# fat-2 – Delta(12) fatty acid desaturase fat-2 in Caenorhabditis elegans [G5EGA5]

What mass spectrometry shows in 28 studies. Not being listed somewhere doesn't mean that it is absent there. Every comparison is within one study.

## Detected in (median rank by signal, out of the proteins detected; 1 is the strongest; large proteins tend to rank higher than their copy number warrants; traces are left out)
• intestine; rank 70 of 2100 (1 study)
• larva; rank 350 of 3300 (1 study)
• gravid adult; rank 390 of 3400 (1 study)
• whole animal; rank 480 of 5000 (3 studies, 420 to 1500)
• adult worm; rank 310 of 2100 (1 study)
• whole body; rank 610 of 5100 (7 studies, 350 to 930)
• L4 larva; rank 540 of 3800 (2 studies, 530 to 550)
• whole organism; rank 740 of 4100 (6 studies, 380 to 2500)
• young adult; rank 1100 of 4900 (3 studies, 230 to 2000)
• gonad; rank 870 of 2500 (1 study)

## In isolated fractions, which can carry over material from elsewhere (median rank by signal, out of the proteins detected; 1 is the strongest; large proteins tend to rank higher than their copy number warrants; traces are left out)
• L4 larva, mitochondria; rank 150 of 5900 (1 study)
• whole animal, insoluble fraction; rank 370 of 3900 (1 study)
• whole animal, polysomes; rank 380 of 2900 (1 study)

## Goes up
• L3 larvae (exiting dauer) vs dauer larvae [whole daf-2(e1370) mutant Caenorhabditis elegans larvae]: quantified only in L3 larva (n=3)

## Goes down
• adult day 10 vs adult day 1 [single whole adult Caenorhabditis elegans worms]: 10x (n=10)
• adult day 5 vs adult day 1 [single whole adult Caenorhabditis elegans worms]: 3.3x (n=11)
• adult day 10 vs adult day 5 [single whole adult Caenorhabditis elegans worms]: 3.3x (n=10)
• UV-B (60 mJ/cm2, 6 h) vs mock treatment [whole L1 larvae of Caenorhabditis elegans (wild type N2)]: 13x (n=5)
• UV-B (60 mJ/cm2, 6 h) vs mock treatment [whole L1 larvae of Caenorhabditis elegans lin-52(n771) mutants]: 8.2x (n=5)
• day 6 vs day 0, wild type [insoluble protein aggregates from Caenorhabditis elegans]: 26x (n=3)
• ufd-3 mutant vs wild type [whole Caenorhabditis elegans worms]: 1.8x (n=3)
• added Sip1 vs no added chaperone [soluble fraction of lysate from non-synchronized hsp-17 deletion Caenorhabditis elegans heated at 37 °C]: 3.3x (n=4)
• day 5 vs day 1 of adulthood, wild type [whole adult C. elegans worms]: 4.1x (n=4)
• day 15 vs day 1 of adulthood, wild type [whole adult C. elegans worms]: 5.6x (n=4)
• tif-1A RNAi vs control RNAi at adult day 12 [whole adult Caenorhabditis elegans worms fed E. coli HT115]: 2x (n=5)
• adult day 12 vs adult day 2, both control RNAi [whole adult Caenorhabditis elegans worms fed E. coli HT115]: 13x (n=5)
• 200 µg/mL silica nanoparticles vs water mock control [whole 4-day-old adult Caenorhabditis elegans EG1285 unc-47p::GFP GABAergic reporter worms]: 5.4x (n=6)
• metformin (100 mM) vs untreated, in wild-type worms [whole wild-type Caenorhabditis elegans worms grown on E. coli]: 2.8x (n=3)

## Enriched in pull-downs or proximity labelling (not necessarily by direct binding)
• TurboID::NPP-14 pull-down vs TurboID::PIE-1 3'UTR control [TurboID proximity-labelling pull-downs from adult Caenorhabditis elegans]: 2.1x (n=3)

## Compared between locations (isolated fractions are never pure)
• gonad vs intestine, single-worm tissue [Caenorhabditis elegans]: 38x lower (n=6)
• gonad vs intestine, tissue pooled from five worms [Caenorhabditis elegans]: 81x lower (n=4)
• gonad vs intestine [Caenorhabditis elegans]: 130x lower (n=3)